**Nerve injury response in lumbar dorsal root ganglia of 12-week-old male mice**

In the spared nerve injury model, the tibial and common peroneal nerves are transected and the sural nerve is spared, producing persistent pain-like behaviour. The L3 to L5 dorsal root ganglia were taken seven days after injury or sham surgery from adult male mice. Cutting an axon triggers a regeneration programme in the neuron's cell body and draws immune cells into the ganglion.

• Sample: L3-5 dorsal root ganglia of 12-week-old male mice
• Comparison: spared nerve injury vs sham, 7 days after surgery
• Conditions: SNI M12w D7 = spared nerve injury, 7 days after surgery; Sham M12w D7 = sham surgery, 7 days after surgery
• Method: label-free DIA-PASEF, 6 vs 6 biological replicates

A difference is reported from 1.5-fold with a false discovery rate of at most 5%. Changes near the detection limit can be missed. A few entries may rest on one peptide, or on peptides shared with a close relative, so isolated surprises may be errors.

Of 9651 proteins tested, 25 were higher and 1 lower in “SNI M12w D7” than in “Sham M12w D7”.

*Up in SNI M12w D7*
C1qb [P14106]: 2.4x, 6/6 agree; C1qc [Q02105]: 2.2x, 6/6 agree; C1qa [P98086]: 2.1x, 6/6 agree; Sez6l [Q6P1D5]: 2.1x, 6/6 agree; Arg2 [O08691]: 1.8x, 6/6 agree; Jun [P05627]: 1.8x, 6/6 agree; Vgf [Q0VGU4]: 1.7x, 6/6 agree; Rasgrf2 [P70392]: 1.7x, 6/6 agree; Myo10 [F8VQB6]: 1.6x, 6/6 agree; Tnik [P83510]: 1.6x, 6/6 agree; Srxn1 [Q9D975]: 1.6x, 6/6 agree; Pde1a [Q61481]: 1.6x, 6/6 agree; Cyp1b1 [Q64429]: 1.6x, 6/6 agree; Fyb1 [O35601]: 1.6x, 6/6 agree; Gfra1 [P97785]: 1.6x, 6/6 agree; Cbr2 [P08074]: 1.6x, 6/6 agree.
Tifa [Q793I8]: 1.6x, 6/6 agree; Stmn2 [P55821]: 1.5x, 6/6 agree; Nme4 [Q9WV84]: 1.5x, 5/5 agree; Pde1c [Q64338]: 1.5x, 6/6 agree; Sema4f [Q9Z123]: 1.5x, 6/6 agree; Vav1 [P27870]: 1.5x, 6/6 agree; Abca1 [P41233]: 1.5x, 6/6 agree; Adam19 [O35674]: 1.5x, 6/6 agree; Serpinb1a [Q9D154]: 1.5x, 6/6 agree.

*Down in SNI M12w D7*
Htr3a [P23979]: 1.6x, 5/5 agree.

The transcription factor Jun, the neuropeptide precursor VGF, stathmin-2 and the GDNF receptor Gfra1 rise, all features of the regeneration programme in axotomised sensory neurons. The complement C1q subunits, Vav1 and Fyb1 point to immune cells, mostly macrophages, accumulating in the ganglion. The serotonin receptor subunit Htr3a falls.